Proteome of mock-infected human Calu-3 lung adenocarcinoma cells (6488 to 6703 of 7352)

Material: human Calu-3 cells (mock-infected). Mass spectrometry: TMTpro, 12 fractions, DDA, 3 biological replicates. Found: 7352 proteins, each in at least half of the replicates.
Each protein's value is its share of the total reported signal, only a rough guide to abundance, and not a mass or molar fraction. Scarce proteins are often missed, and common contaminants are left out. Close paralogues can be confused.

| Rank | Symbol | Name | Amount (ppm) |
| --- | --- | --- | --- |
| 6488 | MIER3 | Mesoderm induction early response protein 3 | 1.9 |
| 6489 | ACTC1 | Actin, alpha cardiac muscle 1 | 1.9 |
| 6490 | PAN3 | PAN2-PAN3 deadenylation complex subunit PAN3 | 1.9 |
| 6491 | NEXN | Nexilin | 1.9 |
| 6492 | ABL2 | Tyrosine-protein kinase ABL2 | 1.9 |
| 6493 | APAF1 | Apoptotic protease-activating factor 1 | 1.9 |
| 6494 | TNS1 | Tensin-1 | 1.9 |
| 6495 | CCDC85C | Coiled-coil domain-containing protein 85C | 1.9 |
| 6496 | CEPT1 | Choline/ethanolaminephosphotransferase 1 | 1.9 |
| 6497 | SPICE1 | Spindle and centriole-associated protein 1 | 1.9 |
| 6498 | STXBP1 | Syntaxin-binding protein 1 | 1.9 |
| 6499 | ZNHIT3 | Zinc finger HIT domain-containing protein 3 | 1.9 |
| 6500 | MED19 | Mediator of RNA polymerase II transcription subunit 19 | 1.9 |
| 6501 | IKBKG | NF-kappa-B essential modulator | 1.9 |
| 6502 | IFT70B | Intraflagellar transport protein 70B | 1.9 |
| 6503 | FASTKD1 | FAST kinase domain-containing protein 1, mitochondrial | 1.9 |
| 6504 | RASSF7 | Ras association domain-containing protein 7 | 1.9 |
| 6505 | PAIP2 | Polyadenylate-binding protein-interacting protein 2 | 1.9 |
| 6506 | SURF2 | Surfeit locus protein 2 | 1.9 |
| 6507 | SEC14L1 | SEC14-like protein 1 | 1.9 |
| 6508 | PLEKHM1 | Pleckstrin homology domain-containing family M member 1 | 1.9 |
| 6509 | FASTKD3 | FAST kinase domain-containing protein 3, mitochondrial | 1.9 |
| 6510 | SLC7A8 | Large neutral amino acids transporter small subunit 2 | 1.9 |
| 6511 | PPP2R3A | Serine/threonine-protein phosphatase 2A regulatory subunit B'' subunit alpha | 1.9 |
| 6512 | BMP7 | Bone morphogenetic protein 7 | 1.9 |
| 6513 | CLDN7 | Claudin-7 | 1.9 |
| 6514 | BMI1 | Polycomb complex protein BMI-1 | 1.9 |
| 6515 | APC | Adenomatous polyposis coli protein | 1.9 |
| 6516 | PNKD | Probable thioesterase PNKD | 1.9 |
| 6517 | FBXL19 | F-box/LRR-repeat protein 19 | 1.8 |
| 6518 | BCORL1 | BCL-6 corepressor-like protein 1 | 1.8 |
| 6519 | GLIPR1 | Glioma pathogenesis-related protein 1 | 1.8 |
| 6520 | YAF2 | YY1-associated factor 2 | 1.8 |
| 6521 | GORAB | RAB6-interacting golgin | 1.8 |
| 6522 | BRPF3 | Bromodomain and PHD finger-containing protein 3 | 1.8 |
| 6523 | PLSCR3 | Phospholipid scramblase 3 | 1.8 |
| 6524 | RIN1 | Ras and Rab interactor 1 | 1.8 |
| 6525 | BIN3 | Bridging integrator 3 | 1.8 |
| 6526 | PANK1 | Pantothenate kinase 1 | 1.8 |
| 6527 | PGM5 | Phosphoglucomutase-like protein 5 | 1.8 |
| 6528 | STK31 | Serine/threonine-protein kinase 31 | 1.8 |
| 6529 | TBC1D22A | TBC1 domain family member 22A | 1.8 |
| 6530 | CYTH3 | Cytohesin-3 | 1.8 |
| 6531 | WDCP | WD repeat and coiled-coil-containing protein | 1.8 |
| 6532 | ALKBH1 | Nucleic acid dioxygenase ALKBH1 | 1.8 |
| 6533 | HAUS8 | HAUS augmin-like complex subunit 8 | 1.8 |
| 6534 | MAP3K6 | Mitogen-activated protein kinase kinase kinase 6 | 1.8 |
| 6535 | TNFAIP2 | Tumor necrosis factor alpha-induced protein 2 | 1.8 |
| 6536 | PRKACG | cAMP-dependent protein kinase catalytic subunit gamma | 1.8 |
| 6537 | ADAM8 | Disintegrin and metalloproteinase domain-containing protein 8 | 1.8 |
| 6538 | PRR5 | Proline-rich protein 5 | 1.8 |
| 6539 | SELENON | Selenoprotein N | 1.8 |
| 6540 | NOTCH1 | Neurogenic locus notch homolog protein 1 | 1.8 |
| 6541 | GPC4 | Glypican-4 | 1.8 |
| 6542 | SNX24 | Sorting nexin-24 | 1.8 |
| 6543 | EAPP | E2F-associated phosphoprotein | 1.8 |
| 6544 | ST6GALNAC1 | Alpha-N-acetylgalactosaminide alpha-2,6-sialyltransferase 1 | 1.8 |
| 6545 | N4BP2 | NEDD4-binding protein 2 | 1.8 |
| 6546 | DYRK1A | Dual specificity tyrosine-phosphorylation-regulated kinase 1A | 1.8 |
| 6547 | CTNND2 | Catenin delta-2 | 1.8 |
| 6548 | BICRA | BRD4-interacting chromatin-remodeling complex-associated protein | 1.8 |
| 6549 | NOS1AP | Carboxyl-terminal PDZ ligand of neuronal nitric oxide synthase protein | 1.8 |
| 6550 | CHTF8 | Chromosome transmission fidelity protein 8 homolog | 1.8 |
| 6551 | FASTK | Fas-activated serine/threonine kinase | 1.7 |
| 6552 | ZNF143 | Zinc finger protein 143 | 1.7 |
| 6553 | DEPDC1B | DEP domain-containing protein 1B | 1.7 |
| 6554 | AEBP2 | Zinc finger protein AEBP2 | 1.7 |
| 6555 | LRRC8D | Volume-regulated anion channel subunit LRRC8D | 1.7 |
| 6556 | UBE2L6 | Ubiquitin/ISG15-conjugating enzyme E2 L6 | 1.7 |
| 6557 | ZNF624 | Zinc finger protein 624 | 1.7 |
| 6558 | KLHDC7A | Kelch domain-containing protein 7A | 1.7 |
| 6559 | ANGEL2 | Protein angel homolog 2 | 1.7 |
| 6560 | KRIT1 | Krev interaction trapped protein 1 | 1.7 |
| 6561 | APBB1 | Amyloid beta precursor protein binding family B member 1 | 1.7 |
| 6562 | PNPLA8 | Calcium-independent phospholipase A2-gamma | 1.7 |
| 6563 | BOD1 | Biorientation of chromosomes in cell division protein 1 | 1.7 |
| 6564 | ATG4B | Cysteine protease ATG4B | 1.7 |
| 6565 | SAMD1 | Sterile alpha motif domain-containing protein 1 | 1.7 |
| 6566 | APOBEC3F | DNA dC->dU-editing enzyme APOBEC-3F | 1.7 |
| 6567 | MPP2 | MAGUK p55 subfamily member 2 | 1.7 |
| 6568 | WASF1 | Actin-binding protein WASF1 | 1.7 |
| 6569 | SETD1A | Histone-lysine N-methyltransferase SETD1A | 1.7 |
| 6570 | RCCD1 | RCC1 domain-containing protein 1 | 1.7 |
| 6571 | SIK2 | Serine/threonine-protein kinase SIK2 | 1.7 |
| 6572 | SMTNL2 | Smoothelin-like protein 2 | 1.7 |
| 6573 | GLYCTK | Glycerate kinase | 1.7 |
| 6574 | CBLC | E3 ubiquitin-protein ligase CBL-C | 1.7 |
| 6575 | TENT2 | Poly(A) RNA polymerase GLD2 | 1.7 |
| 6576 | ANAPC16 | Anaphase-promoting complex subunit 16 | 1.7 |
| 6577 | ERCC5 | DNA excision repair protein ERCC-5 | 1.7 |
| 6578 | AGAP1 | Arf-GAP with GTPase, ANK repeat and PH domain-containing protein 1 | 1.7 |
| 6579 | DVL1 | Segment polarity protein dishevelled homolog DVL-1 | 1.7 |
| 6580 | NBR1 | Next to BRCA1 gene 1 protein | 1.7 |
| 6581 | NCOA7 | Nuclear receptor coactivator 7 | 1.7 |
| 6582 | TRIM14 | Tripartite motif-containing protein 14 | 1.7 |
| 6583 | PGAM4 | Probable phosphoglycerate mutase 4 | 1.7 |
| 6584 | PARD3B | Partitioning defective 3 homolog B | 1.7 |
| 6585 | SGO1 | Shugoshin 1 | 1.7 |
| 6586 | XAGE2 | X antigen family member 2 | 1.7 |
| 6587 | MEGF8 | Multiple epidermal growth factor-like domains protein 8 | 1.7 |
| 6588 | AP5S1 | AP-5 complex subunit sigma-1 | 1.7 |
| 6589 | AKT1 | RAC-alpha serine/threonine-protein kinase | 1.7 |
| 6590 | RAB6B | Ras-related protein Rab-6B | 1.7 |
| 6591 | RTKN2 | Rhotekin-2 | 1.7 |
| 6592 | SSH1 | Protein phosphatase Slingshot homolog 1 | 1.7 |
| 6593 | RILPL1 | RILP-like protein 1 | 1.7 |
| 6594 | KAT5 | Histone acetyltransferase KAT5 | 1.7 |
| 6595 | KCTD1 | BTB/POZ domain-containing protein KCTD1 | 1.7 |
| 6596 | RBM23 | Probable RNA-binding protein 23 | 1.7 |
| 6597 | ESRRA | Steroid hormone receptor ERR1 | 1.7 |
| 6598 | DMD | Dystrophin | 1.7 |
| 6599 | FBXO9 | F-box only protein 9 | 1.6 |
| 6600 | ZHX1 | Zinc fingers and homeoboxes protein 1 | 1.6 |
| 6601 | NDUFAF6 | NADH dehydrogenase (ubiquinone) complex I, assembly factor 6 | 1.6 |
| 6602 | LRP5 | Low-density lipoprotein receptor-related protein 5 | 1.6 |
| 6603 | CSNK1G3 | Casein kinase I isoform gamma-3 | 1.6 |
| 6604 | GET1 | Guided entry of tail-anchored proteins factor 1 | 1.6 |
| 6605 | SUV39H1 | Histone-lysine N-methyltransferase SUV39H1 | 1.6 |
| 6606 | TBC1D2 | TBC1 domain family member 2A | 1.6 |
| 6607 | NEFL | Neurofilament light polypeptide | 1.6 |
| 6608 | CADM4 | Cell adhesion molecule 4 | 1.6 |
| 6609 | TATDN3 | Deoxyribonuclease TATDN3 | 1.6 |
| 6610 | CEBPA | CCAAT/enhancer-binding protein alpha | 1.6 |
| 6611 | FNIP1 | Folliculin-interacting protein 1 | 1.6 |
| 6612 | NET1 | Neuroepithelial cell-transforming gene 1 protein | 1.6 |
| 6613 | PLXND1 | Plexin-D1 | 1.6 |
| 6614 | OLR1 | Oxidized low-density lipoprotein receptor 1 | 1.6 |
| 6615 | DPH5 | Diphthine methyl ester synthase | 1.6 |
| 6616 | STARD4 | StAR-related lipid transfer protein 4 | 1.6 |
| 6617 | C2orf69 | Mitochondrial protein C2orf69 | 1.6 |
| 6618 | DNM1 | Dynamin-1 | 1.6 |
| 6619 | HS1BP3 | HCLS1-binding protein 3 | 1.6 |
| 6620 | RRM2B | Ribonucleoside-diphosphate reductase subunit M2 B | 1.6 |
| 6621 | MED25 | Mediator of RNA polymerase II transcription subunit 25 | 1.6 |
| 6622 | SIPA1 | Signal-induced proliferation-associated protein 1 | 1.6 |
| 6623 | TRIM39 | E3 ubiquitin-protein ligase TRIM39 | 1.6 |
| 6624 | TFE3 | Transcription factor E3 | 1.6 |
| 6625 | UNC13B | Protein unc-13 homolog B | 1.6 |
| 6626 | TMEM87B | Transmembrane protein 87B | 1.6 |
| 6627 | FGD3 | FYVE, RhoGEF and PH domain-containing protein 3 | 1.6 |
| 6628 | GINM1 | Glycoprotein integral membrane protein 1 | 1.6 |
| 6629 | FBXO21 | F-box only protein 21 | 1.6 |
| 6630 | CRIM1 | Cysteine-rich motor neuron 1 protein | 1.6 |
| 6631 | FOXJ3 | Forkhead box protein J3 | 1.6 |
| 6632 | ABCA2 | ATP-binding cassette sub-family A member 2 | 1.6 |
| 6633 | TTC14 | Tetratricopeptide repeat protein 14 | 1.6 |
| 6634 | IQSEC1 | IQ motif and SEC7 domain-containing protein 1 | 1.6 |
| 6635 | CERS1 | Ceramide synthase 1 | 1.6 |
| 6636 | PLEKHO2 | Pleckstrin homology domain-containing family O member 2 | 1.6 |
| 6637 | USH1C | Harmonin | 1.6 |
| 6638 | HAUS3 | HAUS augmin-like complex subunit 3 | 1.6 |
| 6639 | RAP2C | Ras-related protein Rap-2c | 1.6 |
| 6640 | FRMD8 | FERM domain-containing protein 8 | 1.6 |
| 6641 | NSD1 | Histone-lysine N-methyltransferase, H3 lysine-36 specific | 1.6 |
| 6642 | SARDH | Sarcosine dehydrogenase, mitochondrial | 1.6 |
| 6643 | HLA-E | HLA class I histocompatibility antigen, alpha chain E | 1.6 |
| 6644 | CDH2 | Cadherin-2 | 1.6 |
| 6645 | NECTIN1 | Nectin-1 | 1.6 |
| 6646 | HRAS | GTPase HRas | 1.6 |
| 6647 | NHSL1 | NHS-like protein 1 | 1.6 |
| 6648 | EPN3 | Epsin-3 | 1.5 |
| 6649 | SUGCT | Succinyl-CoA:glutarate CoA-transferase | 1.5 |
| 6650 | RAB40C | Ras-related protein Rab-40C | 1.5 |
| 6651 | BICDL2 | BICD family-like cargo adapter 2 | 1.5 |
| 6652 | GEMIN7 | Gem-associated protein 7 | 1.5 |
| 6653 | FUT4 | Alpha-(1,3)-fucosyltransferase 4 | 1.5 |
| 6654 | ASF1B | Histone chaperone ASF1B | 1.5 |
| 6655 | ENOSF1 | Mitochondrial enolase superfamily member 1 | 1.5 |
| 6656 | ZFAND6 | AN1-type zinc finger protein 6 | 1.5 |
| 6657 | ANKRD52 | Serine/threonine-protein phosphatase 6 regulatory ankyrin repeat subunit C | 1.5 |
| 6658 | NCOA2 | Nuclear receptor coactivator 2 | 1.5 |
| 6659 | HDDC2 | 5'-deoxynucleotidase HDDC2 | 1.5 |
| 6660 | MGLL | Monoglyceride lipase | 1.5 |
| 6661 | MMADHC | Cobalamin trafficking protein CblD | 1.5 |
| 6662 | FBLIM1 | Filamin-binding LIM protein 1 | 1.5 |
| 6663 | SRD5A3 | Polyprenal reductase | 1.5 |
| 6664 | REST | RE1-silencing transcription factor | 1.5 |
| 6665 | ZBTB10 | Zinc finger and BTB domain-containing protein 10 | 1.5 |
| 6666 | FBXO44 | F-box only protein 44 | 1.5 |
| 6667 | FIG4 | Polyphosphoinositide phosphatase | 1.5 |
| 6668 | DDX60L | Probable ATP-dependent RNA helicase DDX60-like | 1.5 |
| 6669 | BRCA2 | Breast cancer type 2 susceptibility protein | 1.5 |
| 6670 | CHSY1 | Chondroitin sulfate synthase 1 | 1.5 |
| 6671 | MIEF2 | Mitochondrial dynamics protein MID49 | 1.5 |
| 6672 | N4BP3 | NEDD4-binding protein 3 | 1.5 |
| 6673 | AGO3 | Protein argonaute-3 | 1.5 |
| 6674 | MYO18B | Unconventional myosin-XVIIIb | 1.5 |
| 6675 | SLC25A35 | Solute carrier family 25 member 35 | 1.5 |
| 6676 | APOD | Apolipoprotein D | 1.5 |
| 6677 | TRIM32 | E3 ubiquitin-protein ligase TRIM32 | 1.5 |
| 6678 | ITPKA | Inositol-trisphosphate 3-kinase A | 1.5 |
| 6679 | NDRG2 | Protein NDRG2 | 1.5 |
| 6680 | OFD1 | Centriole and centriolar satellite protein OFD1 | 1.5 |
| 6681 | COX11 | Cytochrome c oxidase assembly protein COX11, mitochondrial | 1.5 |
| 6682 | PPP1R37 | Protein phosphatase 1 regulatory subunit 37 | 1.5 |
| 6683 | DCBLD1 | Discoidin, CUB and LCCL domain-containing protein 1 | 1.5 |
| 6684 | OTUD3 | OTU domain-containing protein 3 | 1.5 |
| 6685 | POTEI | POTE ankyrin domain family member I | 1.5 |
| 6686 | PRXL2C | Peroxiredoxin-like 2C | 1.5 |
| 6687 | CCDC9B | Coiled-coil domain-containing protein 9B | 1.5 |
| 6688 | TRMT2B | tRNA (uracil-5-)-methyltransferase homolog B | 1.5 |
| 6689 | TDRD3 | Tudor domain-containing protein 3 | 1.5 |
| 6690 | LMF1 | Lipase maturation factor 1 | 1.5 |
| 6691 | ATP9B | Probable phospholipid-transporting ATPase IIB | 1.5 |
| 6692 | IFT172 | Intraflagellar transport protein 172 homolog | 1.5 |
| 6693 | WDR13 | WD repeat-containing protein 13 | 1.5 |
| 6694 | GPN3 | GPN-loop GTPase 3 | 1.5 |
| 6695 | CIZ1 | Cip1-interacting zinc finger protein | 1.5 |
| 6696 | CRACD | Capping protein-inhibiting regulator of actin dynamics | 1.5 |
| 6697 | UBE2D3 | Ubiquitin-conjugating enzyme E2 D3 | 1.5 |
| 6698 | WDFY3 | WD repeat and FYVE domain-containing protein 3 | 1.5 |
| 6699 | UBE2B | Ubiquitin-conjugating enzyme E2 B | 1.5 |
| 6700 | CIAO3 | Cytosolic iron-sulfur assembly component 3 | 1.5 |
| 6701 | TMEM131L | Transmembrane protein 131-like | 1.5 |
| 6702 | ZNF195 | Zinc finger protein 195 | 1.5 |
| 6703 | R3HCC1 | R3H and coiled-coil domain-containing protein 1 | 1.4 |